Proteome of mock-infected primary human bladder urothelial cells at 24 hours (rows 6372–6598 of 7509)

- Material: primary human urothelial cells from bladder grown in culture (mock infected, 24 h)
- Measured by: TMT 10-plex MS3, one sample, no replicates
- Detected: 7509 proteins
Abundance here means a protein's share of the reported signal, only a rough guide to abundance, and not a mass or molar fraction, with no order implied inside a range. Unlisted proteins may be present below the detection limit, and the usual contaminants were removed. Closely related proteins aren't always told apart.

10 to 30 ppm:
- ABCA3
- ACSM3
- AFAP1
- AGPAT4
- ALAD
- AMMECR1
- AMOT
- AMOTL2
- ANAPC13
- APPBP2
- ARL6
- ASDURF
- ASTE1
- ATP5F1E
- ATP9B
- ATRIP
- AUH
- AZI2
- BCAS3
- BET1L
- BNIP1
- BNIP3L
- C4orf33
- C8orf82
- CACNA2D1
- CACNB3
- CD99
- CDC42SE2
- CDC6
- CEP120
- CGGBP1
- CLPTM1L
- CNNM2
- CNOT2
- CNOT7
- COA4
- COP1
- COQ9
- CTSO
- CTSV
- CUEDC1
- CUEDC2
- DAGLB
- DDAH2
- DNAJC25
- DOPEY1
- DROSHA
- DYNC2LI1
- ECHDC3
- EEF1E1
- EHF
- EIF2AK3
- EIF4EBP2
- ELP5
- EMC7
- ENTPD6
- EPHA1
- ERF
- ETFRF1
- ETNK1
- EXOSC3
- EXOSC4
- F8A1
- FAAH
- FAM210B
- FAM213B
- FDX1
- FKBP1A
- GJB6
- GLIPR1
- GPATCH2L
- GPC4
- GPR108
- GPR180
- GSTM5
- GULP1
- H1-2
- H3-3A
- HMG20A
- HMGXB4
- HTRA2
- IGFBP3
- IGSF1
- IL4R
- INAVA
- INSR
- IQCB1
- IRF9
- KLF16
- KPTN
- KRAS
- KRIT1
- LUM
- MAP3K3
- MAPK12
- MARCHF5
- MAST2
- MBNL2
- MCRIP1
- MID2
- MIGA2
- MIS18A
- MMP15
- MON1B
- MPDU1
- MREG
- MRPL21
- MRPL30
- MRPL51
- MRPS33
- MT1L
- MYC
- NANP
- NBEA
- NDUFAF8
- NECTIN2
- NECTIN3
- NEK8
- NEURL4
- NGRN
- NPEPL1
- NPHP3
- NPRL2
- NR2F2
- NUDT3
- NYNRIN
- OXNAD1
- PAAT
- PARL
- PBX3
- PCGF2
- PCLAF
- PDE8A
- PGAP1
- PHF1
- PHF20L1
- PLA2G4E
- PMS2CL
- PNKD
- POT1
- PPDPF
- PRTFDC1
- PSEN2
- RASSF5
- RBBP9
- RBL1
- RC3H2
- RFFL
- RFX7
- RGS20
- RIPK3
- RNF181
- RNF2
- RP9
- RPAP2
- RUNDC1
- SAYSD1
- SCAI
- SEMA4C
- SGF29
- SH2D3A
- SHROOM4
- SIRT6
- SLBP
- SLC1A3
- SLC26A6
- SLC27A2
- SLC44A1
- SLC4A4
- SLC7A6OS
- SLITRK6
- SMURF2
- SNRPD1
- SP1
- SPAG5
- SPATA2
- SPINDOC
- STRIP2
- SUDS3
- SUOX
- SURF4
- TAF8
- TARBP2
- TBX3
- TCF7L2
- THEM6
- TLE5
- TMEM192
- TMT1A
- TMTC4
- TMX4
- TPCN1
- TPRN
- TRIM13
- TRIM65
- TRMT61A
- TSPAN3
- TSPAN6
- TTC13
- TTC28
- TTC9
- TTLL4
- TTYH3
- TYSND1
- UBE2J2
- UBE2Q2
- UBE2R2
- UBOX5
- UBXN2B
- UCK2
- UNC119
- UXT
- VEGFA
- VPS72
- WDR24
- WDR62
- WDR83
- XPO6
- ZC3H12C
- ZC3H8
- ZFAND2B
- ZFYVE21
- ZNF407
- ZNF608
- ZNF618
- ZSCAN18
- ZWINT